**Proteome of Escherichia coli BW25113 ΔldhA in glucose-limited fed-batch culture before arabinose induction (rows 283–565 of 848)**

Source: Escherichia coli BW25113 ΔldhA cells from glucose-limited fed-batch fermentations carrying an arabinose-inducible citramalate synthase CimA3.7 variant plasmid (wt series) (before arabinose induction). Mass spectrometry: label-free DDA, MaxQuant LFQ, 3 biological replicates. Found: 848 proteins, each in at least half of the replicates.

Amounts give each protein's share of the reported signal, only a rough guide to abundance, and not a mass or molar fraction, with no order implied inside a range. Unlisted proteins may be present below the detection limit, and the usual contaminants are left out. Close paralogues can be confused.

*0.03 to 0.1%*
- accA (Acetyl-coenzyme A carboxylase carboxyl transferase subunit alpha) [P0ABD5]
- accD (Acetyl-coenzyme A carboxylase carboxyl transferase subunit beta) [P0A9Q5]
- ackA (Acetate kinase) [P0A6A3]
- acrB (Multidrug efflux pump subunit AcrB) [P31224]
- actP (Cation/acetate symporter ActP) [P32705]
- agp (Glucose-1-phosphatase) [P19926]
- aldB (Aldehyde dehydrogenase B) [P37685]
- argH (Argininosuccinate lyase) [P11447]
- argS (Arginine--tRNA ligase) [P11875]
- artJ (ABC transporter arginine-binding protein 1) [P30860]
- asnB (Asparagine synthetase B [glutamine-hydrolyzing]) [P22106]
- atpF (ATP synthase subunit b) [P0ABA0]
- bamB (Outer membrane protein assembly factor BamB) [P77774]
- bglA (6-phospho-beta-glucosidase BglA) [Q46829]
- carA (Carbamoyl phosphate synthase small chain) [P0A6F1]
- clpA (ATP-dependent Clp protease ATP-binding subunit ClpA) [P0ABH9]
- clpP (ATP-dependent Clp protease proteolytic subunit) [P0A6G7]
- clpX (ATP-dependent Clp protease ATP-binding subunit ClpX) [P0A6H1]
- codA (Cytosine deaminase) [P25524]
- crr (PTS system glucose-specific EIIA component) [P69783]
- cspC (Cold shock-like protein CspC) [P0A9Y6]
- cysD (Sulfate adenylyltransferase subunit 2) [P21156]
- cysP (Thiosulfate-binding protein) [P16700]
- cysS (Cysteine--tRNA ligase) [P21888]
- dacA (D-alanyl-D-alanine carboxypeptidase DacA) [P0AEB2]
- dadA (D-amino acid dehydrogenase) [P0A6J5]
- dapB (4-hydroxy-tetrahydrodipicolinate reductase) [P04036]
- dcp (Dipeptidyl carboxypeptidase) [P24171]
- degP (Periplasmic serine endoprotease DegP) [P0C0V0]
- der (GTPase Der) [P0A6P5]
- dld (Quinone-dependent D-lactate dehydrogenase) [P06149]
- dnaJ (Chaperone protein DnaJ) [P08622]
- fabD (Malonyl CoA-acyl carrier protein transacylase) [P0AAI9]
- fabF (3-oxoacyl-[acyl-carrier-protein] synthase 2) [P0AAI5]
- fadE (Acyl-coenzyme A dehydrogenase) [Q47146]
- fbaB (Fructose-bisphosphate aldolase class 1) [P0A991]
- fbp (Fructose-1,6-bisphosphatase class 1) [P0A993]
- fhuA (Ferrichrome outer membrane transporter/phage receptor) [P06971]
- fldA (Flavodoxin 1) [P61949]
- folE (GTP cyclohydrolase 1) [P0A6T5]
- frdA (Fumarate reductase flavoprotein subunit) [P00363]
- frr (Ribosome-recycling factor) [P0A805]
- gabT (4-aminobutyrate aminotransferase GabT) [P22256]
- gatB (PTS system galactitol-specific EIIB component) [P37188]
- glgC (Glucose-1-phosphate adenylyltransferase) [P0A6V1]
- glmM (Phosphoglucosamine mutase) [P31120]
- glpK (Glycerol kinase) [P0A6F3]
- gltI (Glutamate/aspartate import solute-binding protein) [P37902]
- glyQ (Glycine--tRNA ligase alpha subunit) [P00960]
- gmhA (Phosphoheptose isomerase) [P63224]
- gpmI (2,3-bisphosphoglycerate-independent phosphoglycerate mutase) [P37689]
- hchA (Protein/nucleic acid deglycase 1) [P31658]
- hdhA (7alpha-hydroxysteroid dehydrogenase) [P0AET8]
- hemL (Glutamate-1-semialdehyde 2,1-aminomutase) [P23893]
- hflC (Modulator of FtsH protease HflC) [P0ABC3]
- hflK (Modulator of FtsH protease HflK) [P0ABC7]
- hisD (Histidinol dehydrogenase) [P06988]
- hisG (ATP phosphoribosyltransferase) [P60757]
- hisJ (Histidine-binding periplasmic protein) [P0AEU0]
- hns (DNA-binding protein H-NS) [P0ACF8]
- ihfB (Integration host factor subunit beta) [P0A6Y1]
- ilvD (Dihydroxy-acid dehydratase) [P05791]
- ilvI (Acetolactate synthase isozyme 3 large subunit) [P00893]
- katE (Catalase HPII) [P21179]
- lptD (LPS-assembly protein LptD) [P31554]
- maeA (NAD-dependent malic enzyme) [P26616]
- manZ (PTS system mannose-specific EIID component) [P69805]
- map (Methionine aminopeptidase) [P0AE18]
- metF (5,10-methylenetetrahydrofolate reductase) [P0AEZ1]
- mgtA (Magnesium-transporting ATPase, P-type 1) [P0ABB8]
- minD (Septum site-determining protein MinD) [P0AEZ3]
- mipA (MltA-interacting protein) [P0A908]
- mtlA (PTS system mannitol-specific EIICBA component) [P00550]
- mukB (Chromosome partition protein MukB) [P22523]
- ndk (Nucleoside diphosphate kinase) [P0A763]
- nuoB (NADH-quinone oxidoreductase subunit B) [P0AFC7]
- ompR (DNA-binding dual transcriptional regulator OmpR) [P0AA16]
- ompW (Outer membrane protein W) [P0A915]
- osmC (Peroxiredoxin OsmC) [P0C0L2]
- panB (3-methyl-2-oxobutanoate hydroxymethyltransferase) [P31057]
- pdxB (Erythronate-4-phosphate dehydrogenase) [P05459]
- pepB (Peptidase B) [P37095]
- pepQ (Xaa-Pro dipeptidase) [P21165]
- pgl (6-phosphogluconolactonase) [P52697]
- pliG (Inhibitor of g-type lysozyme) [P76002]
- plsB (Glycerol-3-phosphate acyltransferase) [P0A7A7]
- polA (DNA polymerase I) [P00582]
- potD (Spermidine/putrescine-binding periplasmic protein) [P0AFK9]
- ppa (Inorganic pyrophosphatase) [P0A7A9]
- ppiD (Periplasmic chaperone PpiD) [P0ADY1]
- prfB (Peptide chain release factor RF2) [P07012]
- prlC (Oligopeptidase A) [P27298]
- proA (Gamma-glutamyl phosphate reductase) [P07004]
- prpC (2-methylcitrate synthase) [P31660]
- prpD (2-methylcitrate dehydratase) [P77243]
- pspA (Phage shock protein A) [P0AFM6]
- ptsH (Phosphocarrier protein HPr) [P0AA04]
- purR (HTH-type transcriptional repressor PurR) [P0ACP7]
- pyrH (Uridylate kinase) [P0A7E9]
- rapA (RNA polymerase-associated protein RapA) [P60240]
- rbsB (Ribose import binding protein RbsB) [P02925]
- rfbA (Glucose-1-phosphate thymidylyltransferase 1) [P37744]
- rluB (Ribosomal large subunit pseudouridine synthase B) [P37765]
- rpmF (Large ribosomal subunit protein bL32) [P0A7N4]
- rpsP (Small ribosomal subunit protein bS16) [P0A7T3]
- secD (Protein translocase subunit SecD) [P0AG90]
- speE (Polyamine aminopropyltransferase) [P09158]
- suhB (Nus factor SuhB) [P0ADG4]
- talA (Transaldolase A) [P0A867]
- thiC (Phosphomethylpyrimidine synthase) [P30136]
- tktB (Transketolase 2) [P33570]
- tmaR (Pole-localizer protein TmaR) [P0A8M6]
- topA (DNA topoisomerase 1) [P06612]
- trpA (Tryptophan synthase alpha chain) [P0A877]
- trpC (Tryptophan biosynthesis protein TrpCF) [P00909]
- trpGD (Bifunctional protein TrpGD) [P00904]
- trxB (Thioredoxin reductase) [P0A9P4]
- tyrB (Aromatic-amino-acid aminotransferase) [P04693]
- uspA (Universal stress protein A) [P0AED0]
- yajC (Sec translocon accessory complex subunit YajC) [P0ADZ7]
- yajQ (Nucleotide-binding protein YajQ) [P0A8E7]
- ybhC (Putative acyl-CoA thioester hydrolase YbhC) [P46130]
- ybiT (Probable ATP-binding protein YbiT) [P0A9U3]
- ychF (Ribosome-binding ATPase YchF) [P0ABU2]
- ydgH (Protein YdgH) [P76177]
- yfbU (UPF0304 protein YfbU) [P0A8W8]
- yhgF (Protein YhgF) [P46837]
- yidC (Membrane protein insertase YidC) [P25714]
- ykgM (Large ribosomal subunit protein bL31B) [P0A7N1]

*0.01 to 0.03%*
- acuI (Probable acrylyl-CoA reductase AcuI) [P26646]
- adk (Adenylate kinase) [P69441]
- amn (AMP nucleosidase) [P0AE12]
- argC (N-acetyl-gamma-glutamyl-phosphate reductase) [P11446]
- aroA (3-phosphoshikimate 1-carboxyvinyltransferase) [P0A6D3]
- astC (Succinylornithine transaminase) [P77581]
- atpB (ATP synthase subunit a) [P0AB98]
- atpH (ATP synthase subunit delta) [P0ABA4]
- bamC (Outer membrane protein assembly factor BamC) [P0A903]
- bamD (Outer membrane protein assembly factor BamD) [P0AC02]
- bcp (Peroxiredoxin Bcp) [P0AE52]
- betB (Betaine aldehyde dehydrogenase) [P17445]
- btuB (Vitamin B12 transporter BtuB) [P06129]
- can (Carbonic anhydrase 2) [P61517]
- crl (Sigma factor-binding protein Crl) [P24251]
- cspE (Cold shock-like protein CspE) [P0A972]
- cstA (Peptide transporter CstA) [P15078]
- cydB (Cytochrome bd-I ubiquinol oxidase subunit 2) [P0ABK2]
- cysA (Sulfate/thiosulfate import ATP-binding protein CysA) [P16676]
- cysB (HTH-type transcriptional regulator CysB) [P0A9F3]
- cysH (Phosphoadenosine 5'-phosphosulfate reductase) [P17854]
- dapA (4-hydroxy-tetrahydrodipicolinate synthase) [P0A6L2]
- dcyD (D-cysteine desulfhydrase) [P76316]
- deoB (Phosphopentomutase) [P0A6K6]
- dhaK (PEP-dependent dihydroxyacetone kinase, dihydroxyacetone-binding subunit DhaK) [P76015]
- dkgA (Methylglyoxal reductase DkgA) [Q46857]
- dnaN (Beta sliding clamp) [P0A988]
- dolP (Outer membrane lipoprotein DolP) [P64596]
- dppD (Dipeptide transport ATP-binding protein DppD) [P0AAG0]
- dxs (1-deoxy-D-xylulose-5-phosphate synthase) [P77488]
- eda (KHG/KDPG aldolase) [P0A955]
- efp (Elongation factor P) [P0A6N4]
- fabH (Beta-ketoacyl-[acyl-carrier-protein] synthase III) [P0A6R0]
- fadA (3-ketoacyl-CoA thiolase FadA) [P21151]
- fadD (Long-chain-fatty-acid--CoA ligase) [P69451]
- fliC (Flagellin) [P04949]
- fnr (Fumarate and nitrate reduction regulatory protein) [P0A9E5]
- fre (NAD(P)H-flavin reductase) [P0AEN1]
- fumC (Fumarate hydratase class II) [P05042]
- gabD (Succinate-semialdehyde dehydrogenase [NADP(+)] GabD) [P25526]
- galF (UTP--glucose-1-phosphate uridylyltransferase) [P0AAB6]
- galM (Aldose 1-epimerase) [P0A9C3]
- galU (UTP--glucose-1-phosphate uridylyltransferase) [P0AEP3]
- gatA (PTS system galactitol-specific EIIA component) [P69828]
- gcvT (Aminomethyltransferase) [P27248]
- ghrB (Glyoxylate/hydroxypyruvate reductase B) [P37666]
- glf (UDP-galactopyranose mutase) [P37747]
- glgA (Glycogen synthase) [P0A6U8]
- glgB (1,4-alpha-glucan branching enzyme GlgB) [P07762]
- glgP (Glycogen phosphorylase) [P0AC86]
- glmU (Bifunctional protein GlmU) [P0ACC7]
- glnQ (Glutamine transport ATP-binding protein GlnQ) [P10346]
- gor (Glutathione reductase) [P06715]
- gpr (L-glyceraldehyde 3-phosphate reductase) [Q46851]
- grxB (Glutaredoxin 2) [P0AC59]
- guaC (GMP reductase) [P60560]
- hemB (Delta-aminolevulinic acid dehydratase) [P0ACB2]
- hisF (Imidazole glycerol phosphate synthase subunit HisF) [P60664]
- hldE (Bifunctional protein HldE) [P76658]
- hscA (Chaperone protein HscA) [P0A6Z1]
- hslV (ATP-dependent protease subunit HslV) [P0A7B8]
- hupA (DNA-binding protein HU-alpha) [P0ACF0]
- hupB (DNA-binding protein HU-beta) [P0ACF4]
- ihfA (Integration host factor subunit alpha) [P0A6X7]
- kbp (Potassium binding protein Kbp) [P0ADE6]
- kdsB (3-deoxy-manno-octulosonate cytidylyltransferase) [P04951]
- kgtP (Alpha-ketoglutarate permease) [P0AEX3]
- leuD (3-isopropylmalate dehydratase small subunit) [P30126]
- lipA (Lipoyl synthase) [P60716]
- lldD (L-lactate dehydrogenase) [P33232]
- lptB (Lipopolysaccharide export system ATP-binding protein LptB) [P0A9V1]
- malK (Maltose/maltodextrin import ATP-binding protein MalK) [P68187]
- malT (HTH-type transcriptional regulator MalT) [P06993]
- manY (PTS system mannose-specific EIIC component) [P69801]
- mdoH (Glucans biosynthesis glucosyltransferase H) [P62517]
- metB (Cystathionine gamma-synthase) [P00935]
- metN (Methionine import ATP-binding protein MetN) [P30750]
- mfd (Transcription-repair-coupling factor) [P30958]
- miaB (tRNA-2-methylthio-N(6)-dimethylallyladenosine synthase) [P0AEI1]
- mlaC (Intermembrane phospholipid transport system binding protein MlaC) [P0ADV7]
- moaB (Molybdenum cofactor biosynthesis protein B) [P0AEZ9]
- murA (UDP-N-acetylglucosamine 1-carboxyvinyltransferase) [P0A749]
- nadE (NH(3)-dependent NAD(+) synthetase) [P18843]
- nagE (PTS system N-acetylglucosamine-specific EIICBA component) [P09323]
- ndh (Type II NADH:quinone oxidoreductase) [P00393]
- nfsB (Oxygen-insensitive NAD(P)H nitroreductase) [P38489]
- nlpA (Lipoprotein 28) [P04846]
- nrdB (Ribonucleoside-diphosphate reductase 1 subunit beta) [P69924]
- nuoF (NADH-quinone oxidoreductase subunit F) [P31979]
- osmY (Osmotically-inducible protein Y) [P0AFH8]
- panC (Pantothenate synthetase) [P31663]
- pepP (Xaa-Pro aminopeptidase) [P15034]
- pepT (Peptidase T) [P29745]
- phoP (Transcriptional regulatory protein PhoP) [P23836]
- pmbA (Metalloprotease PmbA) [P0AFK0]
- poxB (Pyruvate dehydrogenase [ubiquinone]) [P07003]
- ppk (Polyphosphate kinase) [P0A7B1]
- prc (Tail-specific protease) [P23865]
- prfC (Peptide chain release factor RF3) [P0A7I4]
- proQ (RNA chaperone ProQ) [P45577]
- prpB (2-methylisocitrate lyase) [P77541]
- pssA (CDP-diacylglycerol--serine O-phosphatidyltransferase PssA) [P23830]
- purD (Phosphoribosylamine--glycine ligase) [P15640]
- purF (Amidophosphoribosyltransferase) [P0AG16]
- purT (Formate-dependent phosphoribosylglycinamide formyltransferase) [P33221]
- putA (Bifunctional protein PutA) [P09546]
- putP (Sodium/proline symporter) [P07117]
- pyrI (Aspartate carbamoyltransferase regulatory chain) [P0A7F3]
- ribC (Riboflavin synthase) [P0AFU8]
- rlmN (Dual-specificity RNA methyltransferase RlmN) [P36979]
- rnc (Ribonuclease 3) [P0A7Y0]
- rob (Right origin-binding protein) [P0ACI0]
- rpe (Ribulose-phosphate 3-epimerase) [P0AG07]
- rpiA (Ribose-5-phosphate isomerase A) [P0A7Z0]
- rpmD (Large ribosomal subunit protein uL30) [P0AG51]
- rpmG (Large ribosomal subunit protein bL33) [P0A7N9]
- rpsN (Small ribosomal subunit protein uS14) [P0AG59]
- sdhD (Succinate dehydrogenase hydrophobic membrane anchor subunit) [P0AC44]
- secY (Protein translocase subunit SecY) [P0AGA2]
- selA (L-seryl-tRNA(Sec) selenium transferase) [P0A821]
- selD (Selenide, water dikinase) [P16456]
- skp (Chaperone protein Skp) [P0AEU7]
- slyD (FKBP-type peptidyl-prolyl cis-trans isomerase SlyD) [P0A9K9]
- smpB (SsrA-binding protein) [P0A832]
- srmB (ATP-dependent RNA helicase SrmB) [P21507]
- ssb (Single-stranded DNA-binding protein) [P0AGE0]
- sspA (Stringent starvation protein A) [P0ACA3]
- tamB (Translocation and assembly module subunit TamB) [P39321]
- tar (Methyl-accepting chemotaxis protein II) [P07017]
- thiI (tRNA sulfurtransferase) [P77718]
- treA (Periplasmic trehalase) [P13482]
- tsr (Methyl-accepting chemotaxis protein I) [P02942]
- tsx (Nucleoside-specific channel-forming protein Tsx) [P0A927]
- tyrA (T-protein) [P07023]
- ubiE (Ubiquinone/menaquinone biosynthesis C-methyltransferase UbiE) [P0A887]
- ucpA (Oxidoreductase UcpA) [P37440]
- uspE (Universal stress protein E) [P0AAC0]
- uspF (Universal stress protein F) [P37903]
- uxuA (Mannonate dehydratase) [P24215]
- wzzB (Chain length determinant protein) [P76372]
- yahK (Aldehyde reductase YahK) [P75691]
- yajG (Uncharacterized lipoprotein YajG) [P0ADA5]
- ybeZ (PhoH-like protein) [P0A9K3]
- ybiB (Uncharacterized protein YbiB) [P30177]
- ybjP (Uncharacterized lipoprotein YbjP) [P75818]
- ydbK (Probable pyruvate-flavodoxin oxidoreductase) [P52647]
- ydfG (NADP-dependent 3-hydroxy acid dehydrogenase YdfG) [P39831]
- ydjA (Putative NAD(P)H nitroreductase YdjA) [P0ACY1]
- yeeN (Probable transcriptional regulatory protein YeeN) [P0A8A2]
- yfeX (Dye-decolorizing peroxidase YfeX) [P76536]
- yfiF (Uncharacterized tRNA/rRNA methyltransferase YfiF) [P0AGJ5]
- yicC (Endoribonuclease YicC) [P23839]
- ykgO (Large ribosomal subunit protein bL36B) [Q2EEQ2]
- yqjD (Uncharacterized protein YqjD) [P64581]